== Putative chemotaxis transducer (PA14_02270) in Pseudomonas aeruginosa [A0A0H2ZKB6] ==

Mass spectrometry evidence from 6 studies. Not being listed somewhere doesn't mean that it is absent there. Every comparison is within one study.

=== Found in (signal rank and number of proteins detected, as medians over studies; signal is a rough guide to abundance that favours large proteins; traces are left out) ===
  cultured cells | no. 1600 of 2700 (5 studies, 500 to 1800)

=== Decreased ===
  nutrient-replete growth vs 48 h nitrogen starvation — Pseudomonas aeruginosa UCBPP-PA14 cells in MOPS minimal medium — 5.4× (n=4)
  3 h vs 1 h of growth — Pseudomonas aeruginosa PA14 liquid cultures — 4× (n=4)